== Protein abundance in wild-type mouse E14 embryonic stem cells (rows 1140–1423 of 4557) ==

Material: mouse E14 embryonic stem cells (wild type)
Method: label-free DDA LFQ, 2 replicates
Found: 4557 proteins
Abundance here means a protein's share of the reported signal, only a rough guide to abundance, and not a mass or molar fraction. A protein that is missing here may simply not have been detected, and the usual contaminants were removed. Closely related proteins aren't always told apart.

{"symbol": "Sumo1", "protein": "Small ubiquitin-related modifier 1", "amount (ppm)": 92}
{"symbol": "Vat1", "protein": "Synaptic vesicle membrane protein VAT-1 homolog", "amount (ppm)": 92}
{"symbol": "Tsn", "protein": "Translin", "amount (ppm)": 92}
{"symbol": "Sar1a", "protein": "GTP-binding protein SAR1a", "amount (ppm)": 92}
{"symbol": "Psmb6", "protein": "Proteasome subunit beta type-6", "amount (ppm)": 92}
{"symbol": "Dcaf13", "protein": "DDB1- and CUL4-associated factor 13", "amount (ppm)": 92}
{"symbol": "Champ1", "protein": "Chromosome alignment-maintaining phosphoprotein 1", "amount (ppm)": 92}
{"symbol": "Mix23", "protein": "Protein MIX23", "amount (ppm)": 92}
{"symbol": "Utp18", "protein": "U3 small nucleolar RNA-associated protein 18 homolog", "amount (ppm)": 92}
{"symbol": "Dcakd", "protein": "Dephospho-CoA kinase domain-containing protein", "amount (ppm)": 92}
{"symbol": "Ykt6", "protein": "Synaptobrevin homolog YKT6", "amount (ppm)": 91}
{"symbol": "Gnl2", "protein": "Nucleolar GTP-binding protein 2", "amount (ppm)": 91}
{"symbol": "Psmb2", "protein": "Proteasome subunit beta type-2", "amount (ppm)": 91}
{"symbol": "Acp1", "protein": "Low molecular weight phosphotyrosine protein phosphatase", "amount (ppm)": 91}
{"symbol": "Ppwd1", "protein": "Peptidylprolyl isomerase domain and WD repeat-containing protein 1", "amount (ppm)": 91}
{"symbol": "Ncaph", "protein": "Condensin complex subunit 2", "amount (ppm)": 91}
{"symbol": "Tial1", "protein": "Nucleolysin TIAR", "amount (ppm)": 91}
{"symbol": "Dlst", "protein": "Dihydrolipoyllysine-residue succinyltransferase component of 2-oxoglutarate dehydrogenase complex, mitochondrial", "amount (ppm)": 90}
{"symbol": "Fxr2", "protein": "Fragile X mental retardation syndrome-related protein 2", "amount (ppm)": 90}
{"symbol": "Rrp7a", "protein": "Ribosomal RNA-processing protein 7 homolog A", "amount (ppm)": 90}
{"symbol": "Dctn2", "protein": "Dynactin subunit 2", "amount (ppm)": 90}
{"symbol": "Ddx3y", "protein": "ATP-dependent RNA helicase DDX3Y", "amount (ppm)": 90}
{"symbol": "Nipsnap1", "protein": "Protein NipSnap homolog 1", "amount (ppm)": 90}
{"symbol": "Ckap4", "protein": "Cytoskeleton-associated protein 4", "amount (ppm)": 89}
{"symbol": "Snrpe", "protein": "Small nuclear ribonucleoprotein E", "amount (ppm)": 89}
{"symbol": "Kif15", "protein": "Kinesin-like protein KIF15", "amount (ppm)": 89}
{"symbol": "Acsl4", "protein": "Long-chain-fatty-acid--CoA ligase 4", "amount (ppm)": 89}
{"symbol": "Erp29", "protein": "Endoplasmic reticulum resident protein 29", "amount (ppm)": 89}
{"symbol": "Glg1", "protein": "Golgi apparatus protein 1", "amount (ppm)": 89}
{"symbol": "Hnrnpll", "protein": "Heterogeneous nuclear ribonucleoprotein L-like", "amount (ppm)": 89}
{"symbol": "Ipo7", "protein": "Importin-7", "amount (ppm)": 89}
{"symbol": "Ttc1", "protein": "Tetratricopeptide repeat protein 1", "amount (ppm)": 89}
{"symbol": "Cth", "protein": "Cystathionine gamma-lyase", "amount (ppm)": 89}
{"symbol": "Metap1", "protein": "Methionine aminopeptidase 1", "amount (ppm)": 89}
{"symbol": "Sept7", "protein": "Septin-7", "amount (ppm)": 89}
{"symbol": "Gabarapl2", "protein": "Gamma-aminobutyric acid receptor-associated protein-like 2", "amount (ppm)": 88}
{"symbol": "Mycbp", "protein": "c-Myc-binding protein", "amount (ppm)": 88}
{"symbol": "Ptpa", "protein": "Serine/threonine-protein phosphatase 2A activator", "amount (ppm)": 88}
{"symbol": "Hsbp1", "protein": "Heat shock factor-binding protein 1", "amount (ppm)": 88}
{"symbol": "Elob", "protein": "Elongin-B", "amount (ppm)": 88}
{"symbol": "Morc3", "protein": "MORC family CW-type zinc finger protein 3", "amount (ppm)": 88}
{"symbol": "Hspbap1", "protein": "HSPB1-associated protein 1", "amount (ppm)": 88}
{"symbol": "Skic8", "protein": "Superkiller complex protein 8", "amount (ppm)": 88}
{"symbol": "Frg1", "protein": "Protein FRG1", "amount (ppm)": 88}
{"symbol": "Bcap31", "protein": "B-cell receptor-associated protein 31", "amount (ppm)": 88}
{"symbol": "Ythdf3", "protein": "YTH domain-containing family protein 3", "amount (ppm)": 87}
{"symbol": "Sdad1", "protein": "Protein SDA1 homolog", "amount (ppm)": 87}
{"symbol": "Wdr36", "protein": "WD repeat domain 36", "amount (ppm)": 87}
{"symbol": "Tns3", "protein": "Tensin-3", "amount (ppm)": 87}
{"symbol": "Ap1b1", "protein": "AP-1 complex subunit beta-1", "amount (ppm)": 87}
{"symbol": "Eps15l1", "protein": "Epidermal growth factor receptor substrate 15-like 1", "amount (ppm)": 87}
{"symbol": "Nop10", "protein": "H/ACA ribonucleoprotein complex subunit 3", "amount (ppm)": 86}
{"symbol": "Igf2bp3", "protein": "Insulin-like growth factor 2 mRNA-binding protein 3", "amount (ppm)": 86}
{"symbol": "Pwp1", "protein": "Periodic tryptophan protein 1 homolog", "amount (ppm)": 86}
{"symbol": "Nxf1", "protein": "Nuclear RNA export factor 1", "amount (ppm)": 86}
{"symbol": "Gatad2a", "protein": "Transcriptional repressor p66 alpha", "amount (ppm)": 86}
{"symbol": "Nes", "protein": "Nestin", "amount (ppm)": 86}
{"symbol": "Cycs", "protein": "Cytochrome c, somatic", "amount (ppm)": 85}
{"symbol": "Timm44", "protein": "Mitochondrial import inner membrane translocase subunit TIM44", "amount (ppm)": 85}
{"symbol": "Nup54", "protein": "Nuclear pore complex protein Nup54", "amount (ppm)": 85}
{"symbol": "Pfkp", "protein": "ATP-dependent 6-phosphofructokinase", "amount (ppm)": 85}
{"symbol": "Jarid2", "protein": "Protein Jumonji", "amount (ppm)": 85}
{"symbol": "Anxa7", "protein": "Annexin A7", "amount (ppm)": 85}
{"symbol": "Ddx10", "protein": "Probable ATP-dependent RNA helicase DDX10", "amount (ppm)": 85}
{"symbol": "Ddx52", "protein": "Probable ATP-dependent RNA helicase DDX52", "amount (ppm)": 85}
{"symbol": "Smchd1", "protein": "Structural maintenance of chromosomes flexible hinge domain-containing protein 1", "amount (ppm)": 84}
{"symbol": "Paf1", "protein": "RNA polymerase II-associated factor 1 homolog", "amount (ppm)": 84}
{"symbol": "Tuba1c", "protein": "Tubulin alpha-1C chain", "amount (ppm)": 84}
{"symbol": "Eif2b2", "protein": "Translation initiation factor eIF2B subunit beta", "amount (ppm)": 84}
{"symbol": "Letm1", "protein": "Mitochondrial proton/calcium exchanger protein", "amount (ppm)": 84}
{"symbol": "Sbds", "protein": "Ribosome maturation protein SBDS", "amount (ppm)": 84}
{"symbol": "Cstf2", "protein": "Cleavage stimulation factor subunit 2", "amount (ppm)": 84}
{"symbol": "Hmbs", "protein": "Porphobilinogen deaminase", "amount (ppm)": 84}
{"symbol": "Arid1a", "protein": "AT-rich interactive domain-containing protein 1A", "amount (ppm)": 83}
{"symbol": "Tecr", "protein": "Very-long-chain enoyl-CoA reductase", "amount (ppm)": 83}
{"symbol": "Tuba4a", "protein": "Tubulin alpha-4A chain", "amount (ppm)": 83}
{"symbol": "Cul5", "protein": "Cullin-5", "amount (ppm)": 83}
{"symbol": "Swi5", "protein": "DNA repair protein SWI5 homolog", "amount (ppm)": 83}
{"symbol": "Tomm40", "protein": "Mitochondrial import receptor subunit TOM40 homolog", "amount (ppm)": 83}
{"symbol": "Mre11", "protein": "Double-strand break repair protein MRE11", "amount (ppm)": 83}
{"symbol": "Sec61g", "protein": "Protein transport protein Sec61 subunit gamma", "amount (ppm)": 83}
{"symbol": "Impa1", "protein": "Inositol monophosphatase 1", "amount (ppm)": 82}
{"symbol": "Brd2", "protein": "Bromodomain-containing protein 2", "amount (ppm)": 82}
{"symbol": "Rbm19", "protein": "Probable RNA-binding protein 19", "amount (ppm)": 82}
{"symbol": "Eno3", "protein": "Beta-enolase", "amount (ppm)": 82}
{"symbol": "Me2", "protein": "NAD-dependent malic enzyme, mitochondrial", "amount (ppm)": 82}
{"symbol": "Idh3g", "protein": "Isocitrate dehydrogenase [NAD] subunit gamma 1, mitochondrial", "amount (ppm)": 82}
{"symbol": "Prosc", "protein": "Proline synthase co-transcribed bacterial homolog protein", "amount (ppm)": 82}
{"symbol": "Ppp6r3", "protein": "Serine/threonine-protein phosphatase 6 regulatory subunit 3", "amount (ppm)": 82}
{"symbol": "Mtch2", "protein": "Mitochondrial carrier homolog 2", "amount (ppm)": 82}
{"symbol": "Kif22", "protein": "Kinesin-like protein KIF22", "amount (ppm)": 82}
{"symbol": "H2bu2", "protein": "H2B.U histone 2", "amount (ppm)": 82}
{"symbol": "Emc8", "protein": "ER membrane protein complex subunit 8", "amount (ppm)": 82}
{"symbol": "Rcl1", "protein": "RNA 3'-terminal phosphate cyclase-like protein", "amount (ppm)": 81}
{"symbol": "Cyb5r3", "protein": "NADH-cytochrome b5 reductase", "amount (ppm)": 81}
{"symbol": "Crkl", "protein": "Crk-like protein", "amount (ppm)": 81}
{"symbol": "Dlgap5", "protein": "Disks large-associated protein 5", "amount (ppm)": 81}
{"symbol": "Gins4", "protein": "DNA replication complex GINS protein SLD5", "amount (ppm)": 81}
{"symbol": "Pls3", "protein": "Plastin-3", "amount (ppm)": 81}
{"symbol": "Ddx24", "protein": "ATP-dependent RNA helicase DDX24", "amount (ppm)": 81}
{"symbol": "Lrrc47", "protein": "Leucine-rich repeat-containing protein 47", "amount (ppm)": 81}
{"symbol": "Tbca", "protein": "Tubulin-specific chaperone A", "amount (ppm)": 81}
{"symbol": "Dnmt3b", "protein": "DNA (cytosine-5)-methyltransferase 3B", "amount (ppm)": 80}
{"symbol": "Ap2a2", "protein": "AP-2 complex subunit alpha-2", "amount (ppm)": 80}
{"symbol": "Cald1", "protein": "Caldesmon 1", "amount (ppm)": 80}
{"symbol": "Enpp3", "protein": "Ectonucleotide pyrophosphatase/phosphodiesterase family member 3", "amount (ppm)": 80}
{"symbol": "Papola", "protein": "Poly(A) polymerase alpha", "amount (ppm)": 80}
{"symbol": "Oat", "protein": "Ornithine aminotransferase, mitochondrial", "amount (ppm)": 80}
{"symbol": "Ythdf2", "protein": "YTH domain-containing family protein 2", "amount (ppm)": 80}
{"symbol": "Rpl7l1", "protein": "Large ribosomal subunit protein uL30-like 1", "amount (ppm)": 80}
{"symbol": "Seh1l", "protein": "Nucleoporin SEH1", "amount (ppm)": 79}
{"symbol": "Fam98b", "protein": "Protein FAM98B", "amount (ppm)": 79}
{"symbol": "Chmp2a", "protein": "Charged multivesicular body protein 2a", "amount (ppm)": 79}
{"symbol": "Kpna1", "protein": "Importin subunit alpha-5", "amount (ppm)": 79}
{"symbol": "Anxa1", "protein": "Annexin A1", "amount (ppm)": 79}
{"symbol": "Nae1", "protein": "NEDD8-activating enzyme E1 regulatory subunit", "amount (ppm)": 79}
{"symbol": "Twf1", "protein": "Twinfilin-1", "amount (ppm)": 79}
{"symbol": "C330027C09Rik", "protein": "Protein CIP2A", "amount (ppm)": 78}
{"symbol": "Ppp1r7", "protein": "Protein phosphatase 1 regulatory subunit 7", "amount (ppm)": 78}
{"symbol": "Dync1i2", "protein": "Cytoplasmic dynein 1 intermediate chain 2", "amount (ppm)": 78}
{"symbol": "Stk24", "protein": "Serine/threonine-protein kinase 24", "amount (ppm)": 78}
{"symbol": "Rpf2", "protein": "Ribosome production factor 2 homolog", "amount (ppm)": 78}
{"symbol": "Csnk2b", "protein": "Casein kinase II subunit beta", "amount (ppm)": 78}
{"symbol": "Cotl1", "protein": "Coactosin-like protein", "amount (ppm)": 78}
{"symbol": "Psme3ip1", "protein": "PSME3-interacting protein", "amount (ppm)": 78}
{"symbol": "Dynlrb1", "protein": "Dynein light chain roadblock-type 1", "amount (ppm)": 77}
{"symbol": "Utp4", "protein": "U3 small nucleolar RNA-associated protein 4 homolog", "amount (ppm)": 77}
{"symbol": "Sart1", "protein": "U4/U6.U5 tri-snRNP-associated protein 1", "amount (ppm)": 77}
{"symbol": "Txlna", "protein": "Alpha-taxilin", "amount (ppm)": 77}
{"symbol": "Hnrnpul1", "protein": "Heterogeneous nuclear ribonucleoprotein U-like protein 1", "amount (ppm)": 77}
{"symbol": "Wdr82", "protein": "WD repeat-containing protein 82", "amount (ppm)": 77}
{"symbol": "Prkar1a", "protein": "cAMP-dependent protein kinase type I-alpha regulatory subunit", "amount (ppm)": 77}
{"symbol": "Uhrf1", "protein": "E3 ubiquitin-protein ligase UHRF1", "amount (ppm)": 77}
{"symbol": "Lsm4", "protein": "U6 snRNA-associated Sm-like protein LSm4", "amount (ppm)": 77}
{"symbol": "Ncbp1", "protein": "Nuclear cap-binding protein subunit 1", "amount (ppm)": 77}
{"symbol": "Ndufv1", "protein": "NADH dehydrogenase [ubiquinone] flavoprotein 1, mitochondrial", "amount (ppm)": 77}
{"symbol": "Pop1", "protein": "Processing of precursor 1, ribonuclease P/MRP family, (S. cerevisiae)", "amount (ppm)": 76}
{"symbol": "Coil", "protein": "Coilin", "amount (ppm)": 76}
{"symbol": "Nmd3", "protein": "60S ribosomal export protein NMD3", "amount (ppm)": 76}
{"symbol": "Sec13", "protein": "Protein SEC13 homolog", "amount (ppm)": 76}
{"symbol": "Pml", "protein": "Protein PML", "amount (ppm)": 76}
{"symbol": "Ctr9", "protein": "RNA polymerase-associated protein CTR9 homolog", "amount (ppm)": 76}
{"symbol": "Cox6b1", "protein": "Cytochrome c oxidase subunit 6B1", "amount (ppm)": 76}
{"symbol": "Dnajb1", "protein": "DnaJ homolog subfamily B member 1", "amount (ppm)": 76}
{"symbol": "Slc2a1", "protein": "Solute carrier family 2, facilitated glucose transporter member 1", "amount (ppm)": 76}
{"symbol": "Lig3", "protein": "DNA ligase", "amount (ppm)": 75}
{"symbol": "Glyr1", "protein": "Putative oxidoreductase GLYR1", "amount (ppm)": 75}
{"symbol": "Ppp4r2", "protein": "Serine/threonine-protein phosphatase 4 regulatory subunit 2", "amount (ppm)": 75}
{"symbol": "Akap1", "protein": "A-kinase anchor protein 1, mitochondrial", "amount (ppm)": 75}
{"symbol": "Cul3", "protein": "Cullin-3", "amount (ppm)": 75}
{"symbol": "Nrd1", "protein": "Nardilysin", "amount (ppm)": 75}
{"symbol": "Dtymk", "protein": "Thymidylate kinase", "amount (ppm)": 75}
{"symbol": "Zc3h15", "protein": "Zinc finger CCCH domain-containing protein 15", "amount (ppm)": 74}
{"symbol": "Utrn", "protein": "Utrophin", "amount (ppm)": 74}
{"symbol": "Arpc3", "protein": "Actin-related protein 2/3 complex subunit 3", "amount (ppm)": 74}
{"symbol": "Pcm1", "protein": "Pericentriolar material 1 protein", "amount (ppm)": 74}
{"symbol": "Lypla1", "protein": "Acyl-protein thioesterase 1", "amount (ppm)": 74}
{"symbol": "Tex10", "protein": "Testis-expressed protein 10", "amount (ppm)": 74}
{"symbol": "Actr1a", "protein": "Alpha-centractin", "amount (ppm)": 74}
{"symbol": "Nras", "protein": "small monomeric GTPase", "amount (ppm)": 74}
{"symbol": "Rfc1", "protein": "Replication factor C subunit 1", "amount (ppm)": 73}
{"symbol": "Csrp1", "protein": "Cysteine and glycine-rich protein 1", "amount (ppm)": 73}
{"symbol": "Mad1l1", "protein": "Mitotic spindle assembly checkpoint protein MAD1", "amount (ppm)": 73}
{"symbol": "Nhp2", "protein": "H/ACA ribonucleoprotein complex subunit 2", "amount (ppm)": 73}
{"symbol": "Uck2", "protein": "Uridine-cytidine kinase 2", "amount (ppm)": 73}
{"symbol": "Xrn2", "protein": "5'-3' exoribonuclease 2", "amount (ppm)": 73}
{"symbol": "Psmg1", "protein": "Proteasome assembly chaperone 1", "amount (ppm)": 73}
{"symbol": "Znf622", "protein": "Cytoplasmic 60S subunit biogenesis factor ZNF622", "amount (ppm)": 73}
{"symbol": "Rai14", "protein": "Ankycorbin", "amount (ppm)": 73}
{"symbol": "Tbrg4", "protein": "FAST kinase domain-containing protein 4", "amount (ppm)": 73}
{"symbol": "Srrm1", "protein": "Serine/arginine repetitive matrix protein 1", "amount (ppm)": 73}
{"symbol": "Opa1", "protein": "Dynamin-like GTPase OPA1, mitochondrial", "amount (ppm)": 73}
{"symbol": "Riox2", "protein": "Ribosomal oxygenase 2", "amount (ppm)": 73}
{"symbol": "Bax", "protein": "Apoptosis regulator BAX", "amount (ppm)": 73}
{"symbol": "Zng1", "protein": "Zinc-regulated GTPase metalloprotein activator 1", "amount (ppm)": 73}
{"symbol": "Hdgfl2", "protein": "Hepatoma-derived growth factor-related protein 2", "amount (ppm)": 73}
{"symbol": "Copz1", "protein": "Coatomer subunit zeta-1", "amount (ppm)": 72}
{"symbol": "Gnpnat1", "protein": "Glucosamine 6-phosphate N-acetyltransferase", "amount (ppm)": 72}
{"symbol": "Dnajb6", "protein": "DnaJ homolog subfamily B member 6", "amount (ppm)": 72}
{"symbol": "Ppie", "protein": "Peptidyl-prolyl cis-trans isomerase E", "amount (ppm)": 72}
{"symbol": "Gtf2f2", "protein": "General transcription factor IIF subunit 2", "amount (ppm)": 72}
{"symbol": "Hypk", "protein": "Huntingtin-interacting protein K", "amount (ppm)": 72}
{"symbol": "Srsf10", "protein": "Serine/arginine-rich splicing factor 10", "amount (ppm)": 72}
{"symbol": "Chchd4", "protein": "Mitochondrial intermembrane space import and assembly protein 40", "amount (ppm)": 72}
{"symbol": "Plk1", "protein": "Serine/threonine-protein kinase PLK1", "amount (ppm)": 72}
{"symbol": "Alpl", "protein": "Alkaline phosphatase, tissue-nonspecific isozyme", "amount (ppm)": 71}
{"symbol": "Ufm1", "protein": "Ubiquitin-fold modifier 1", "amount (ppm)": 71}
{"symbol": "G6pdx", "protein": "Glucose-6-phosphate 1-dehydrogenase X", "amount (ppm)": 71}
{"symbol": "Dnpep", "protein": "Aspartyl aminopeptidase", "amount (ppm)": 71}
{"symbol": "Ngdn", "protein": "Neuroguidin", "amount (ppm)": 71}
{"symbol": "Marcks", "protein": "Myristoylated alanine-rich C-kinase substrate", "amount (ppm)": 71}
{"symbol": "Kpna4", "protein": "Importin subunit alpha-3", "amount (ppm)": 71}
{"symbol": "Ppp2cb", "protein": "Serine/threonine-protein phosphatase 2A catalytic subunit beta isoform", "amount (ppm)": 71}
{"symbol": "Nln", "protein": "Neurolysin, mitochondrial", "amount (ppm)": 71}
{"symbol": "Bysl", "protein": "Bystin", "amount (ppm)": 71}
{"symbol": "Rab2a", "protein": "Ras-related protein Rab-2A", "amount (ppm)": 70}
{"symbol": "Cd2ap", "protein": "CD2-associated protein", "amount (ppm)": 70}
{"symbol": "Fam114a2", "protein": "Protein FAM114A2", "amount (ppm)": 70}
{"symbol": "Ube2v1", "protein": "Ubiquitin-conjugating enzyme E2 variant 1", "amount (ppm)": 70}
{"symbol": "Eci1", "protein": "Enoyl-CoA delta isomerase 1, mitochondrial", "amount (ppm)": 70}
{"symbol": "Clpp", "protein": "ATP-dependent Clp protease proteolytic subunit, mitochondrial", "amount (ppm)": 70}
{"symbol": "Kat7", "protein": "Histone acetyltransferase KAT7", "amount (ppm)": 70}
{"symbol": "Nup37", "protein": "Nucleoporin Nup37", "amount (ppm)": 70}
{"symbol": "Sec31a", "protein": "Protein transport protein Sec31A", "amount (ppm)": 69}
{"symbol": "Echs1", "protein": "Enoyl-CoA hydratase, mitochondrial", "amount (ppm)": 69}
{"symbol": "Exosc3", "protein": "Exosome complex component RRP40", "amount (ppm)": 69}
{"symbol": "Psme2", "protein": "Proteasome activator complex subunit 2", "amount (ppm)": 69}
{"symbol": "Kif4", "protein": "Chromosome-associated kinesin KIF4", "amount (ppm)": 69}
{"symbol": "Stmn2", "protein": "Stathmin-2", "amount (ppm)": 69}
{"symbol": "Ndufa4", "protein": "Cytochrome c oxidase subunit NDUFA4", "amount (ppm)": 69}
{"symbol": "Rab5c", "protein": "Ras-related protein Rab-5C", "amount (ppm)": 69}
{"symbol": "Cox7a2", "protein": "Cytochrome c oxidase subunit 7A2, mitochondrial", "amount (ppm)": 69}
{"symbol": "Fth1", "protein": "Ferritin heavy chain", "amount (ppm)": 69}
{"symbol": "Tet1", "protein": "Methylcytosine dioxygenase TET1", "amount (ppm)": 69}
{"symbol": "Psme4", "protein": "Proteasome activator complex subunit 4", "amount (ppm)": 69}
{"symbol": "Ube4b", "protein": "Ubiquitin conjugation factor E4 B", "amount (ppm)": 69}
{"symbol": "Zc3hc1", "protein": "Nuclear-interacting partner of ALK", "amount (ppm)": 69}
{"symbol": "Ccdc124", "protein": "Coiled-coil domain-containing protein 124", "amount (ppm)": 69}
{"symbol": "Pitpna", "protein": "Phosphatidylinositol transfer protein alpha isoform", "amount (ppm)": 69}
{"symbol": "Rnf2", "protein": "E3 ubiquitin-protein ligase RING2", "amount (ppm)": 69}
{"symbol": "Sf3b6", "protein": "Splicing factor 3B subunit 6", "amount (ppm)": 69}
{"symbol": "Crip2", "protein": "Cysteine-rich protein 2", "amount (ppm)": 69}
{"symbol": "Gdi1", "protein": "Rab GDP dissociation inhibitor alpha", "amount (ppm)": 69}
{"symbol": "Polr2h", "protein": "DNA-directed RNA polymerases I, II, and III subunit RPABC3", "amount (ppm)": 69}
{"symbol": "Samhd1", "protein": "Deoxynucleoside triphosphate triphosphohydrolase SAMHD1", "amount (ppm)": 68}
{"symbol": "Jpt1", "protein": "Jupiter microtubule associated homolog 1", "amount (ppm)": 68}
{"symbol": "Dhx8", "protein": "ATP-dependent RNA helicase DHX8", "amount (ppm)": 68}
{"symbol": "Ccdc47", "protein": "PAT complex subunit CCDC47", "amount (ppm)": 68}
{"symbol": "Rac1", "protein": "Ras-related C3 botulinum toxin substrate 1", "amount (ppm)": 68}
{"symbol": "Ppp1ca", "protein": "Serine/threonine-protein phosphatase PP1-alpha catalytic subunit", "amount (ppm)": 68}
{"symbol": "Sec22b", "protein": "Vesicle-trafficking protein SEC22b", "amount (ppm)": 68}
{"symbol": "Ube2z", "protein": "Ubiquitin-conjugating enzyme E2 Z", "amount (ppm)": 68}
{"symbol": "Mrps7", "protein": "Small ribosomal subunit protein uS7m", "amount (ppm)": 68}
{"symbol": "Tomm5", "protein": "Mitochondrial import receptor subunit TOM5 homolog", "amount (ppm)": 68}
{"symbol": "Bptf", "protein": "Bromodomain PHD finger transcription factor", "amount (ppm)": 68}
{"symbol": "Rsf1", "protein": "Remodeling and spacing factor 1", "amount (ppm)": 68}
{"symbol": "Lsm7", "protein": "U6 snRNA-associated Sm-like protein LSm7", "amount (ppm)": 67}
{"symbol": "Nsa2", "protein": "Ribosome biogenesis protein NSA2 homolog", "amount (ppm)": 67}
{"symbol": "Grwd1", "protein": "Glutamate-rich WD repeat-containing protein 1", "amount (ppm)": 67}
{"symbol": "Ddx56", "protein": "Probable ATP-dependent RNA helicase DDX56", "amount (ppm)": 67}
{"symbol": "Rbm26", "protein": "RNA-binding protein 26", "amount (ppm)": 67}
{"symbol": "Enoph1", "protein": "Enolase-phosphatase E1", "amount (ppm)": 67}
{"symbol": "Bcas2", "protein": "Pre-mRNA-splicing factor SPF27", "amount (ppm)": 67}
{"symbol": "Rsl24d1", "protein": "Probable ribosome biogenesis protein RLP24", "amount (ppm)": 67}
{"symbol": "Sap18", "protein": "Histone deacetylase complex subunit SAP18", "amount (ppm)": 67}
{"symbol": "Prp4k", "protein": "Serine/threonine-protein kinase PRP4 homolog", "amount (ppm)": 67}
{"symbol": "Chd2", "protein": "Chromodomain-helicase-DNA-binding protein 2", "amount (ppm)": 66}
{"symbol": "Exosc7", "protein": "Exosome complex exonuclease RRP42", "amount (ppm)": 66}
{"symbol": "Ubr5", "protein": "E3 ubiquitin-protein ligase UBR5", "amount (ppm)": 66}
{"symbol": "Usp28", "protein": "Ubiquitin carboxyl-terminal hydrolase 28", "amount (ppm)": 66}
{"symbol": "Dnajb11", "protein": "DnaJ homolog subfamily B member 11", "amount (ppm)": 66}
{"symbol": "Por", "protein": "NADPH--cytochrome P450 reductase", "amount (ppm)": 66}
{"symbol": "Tpm2", "protein": "Tropomyosin beta chain", "amount (ppm)": 66}
{"symbol": "Agfg1", "protein": "Arf-GAP domain and FG repeat-containing protein 1", "amount (ppm)": 66}
{"symbol": "Zc3h11a", "protein": "Zinc finger CCCH domain-containing protein 11A", "amount (ppm)": 65}
{"symbol": "Mta1", "protein": "Metastasis associated 1", "amount (ppm)": 65}
{"symbol": "Dbnl", "protein": "Drebrin-like protein", "amount (ppm)": 65}
{"symbol": "Cdh1", "protein": "Cadherin-1", "amount (ppm)": 65}
{"symbol": "Chchd2", "protein": "Coiled-coil-helix-coiled-coil-helix domain-containing protein 2", "amount (ppm)": 65}
{"symbol": "Cpsf2", "protein": "Cleavage and polyadenylation specificity factor subunit 2", "amount (ppm)": 65}
{"symbol": "Uri1", "protein": "Unconventional prefoldin RPB5 interactor", "amount (ppm)": 65}
{"symbol": "Cat", "protein": "Catalase", "amount (ppm)": 65}
{"symbol": "Brd4", "protein": "Bromodomain-containing protein 4", "amount (ppm)": 65}
{"symbol": "Mesd", "protein": "LRP chaperone MESD", "amount (ppm)": 65}
{"symbol": "Ndufa8", "protein": "NADH dehydrogenase [ubiquinone] 1 alpha subcomplex subunit 8", "amount (ppm)": 64}
{"symbol": "Cox17", "protein": "Cytochrome c oxidase copper chaperone", "amount (ppm)": 64}
{"symbol": "Thoc2", "protein": "THO complex subunit 2", "amount (ppm)": 64}
{"symbol": "Slc25a13", "protein": "Electrogenic aspartate/glutamate antiporter SLC25A13, mitochondrial", "amount (ppm)": 64}
{"symbol": "Cnpy2", "protein": "Protein canopy homolog 2", "amount (ppm)": 64}
{"symbol": "Rab14", "protein": "Ras-related protein Rab-14", "amount (ppm)": 64}
{"symbol": "Fkbp8", "protein": "Peptidyl-prolyl cis-trans isomerase FKBP8", "amount (ppm)": 64}
{"symbol": "Otub1", "protein": "Ubiquitin thioesterase OTUB1", "amount (ppm)": 64}
{"symbol": "Lsm14a", "protein": "Protein LSM14 homolog A", "amount (ppm)": 64}
{"symbol": "Tyms", "protein": "Thymidylate synthase", "amount (ppm)": 64}
{"symbol": "Zc3h18", "protein": "Zinc finger CCCH domain-containing protein 18", "amount (ppm)": 64}
{"symbol": "Gnl3l", "protein": "Guanine nucleotide-binding protein-like 3-like protein", "amount (ppm)": 63}
{"symbol": "Gtf2f1", "protein": "General transcription factor IIF subunit 1", "amount (ppm)": 63}
{"symbol": "Cdc16", "protein": "Cell division cycle protein 16 homolog", "amount (ppm)": 63}
{"symbol": "Eif2b4", "protein": "Translation initiation factor eIF-2B subunit delta", "amount (ppm)": 63}
{"symbol": "Birc6", "protein": "Baculoviral IAP repeat-containing protein 6", "amount (ppm)": 63}
{"symbol": "Ssbp1", "protein": "Single-stranded DNA-binding protein", "amount (ppm)": 63}
{"symbol": "Myg1", "protein": "MYG1 exonuclease", "amount (ppm)": 63}
{"symbol": "Rpl22l1", "protein": "Ribosomal protein eL22-like 1", "amount (ppm)": 63}
{"symbol": "Tomm20", "protein": "Mitochondrial import receptor subunit TOM20 homolog", "amount (ppm)": 62}